**Mono-ADP ribosylhydrolase 2 (Macrod2), Rattus norvegicus [A0A8I5ZYG2]**

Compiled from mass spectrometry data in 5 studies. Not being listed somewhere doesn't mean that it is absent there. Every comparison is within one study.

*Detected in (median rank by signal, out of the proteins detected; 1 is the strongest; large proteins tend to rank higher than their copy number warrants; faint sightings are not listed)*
  frontal cortex; rank 1700 of 4800 (1 study)
  neurointermediate lobe of pituitary; rank 2600 of 7000 (1 study)
  cerebellar white matter; rank 2400 of 4900 (1 study)
  cerebellum molecular layer; rank 2500 of 5100 (1 study)
  spinal cord; rank 3900 of 6700 (2 studies, 3600 to 4100)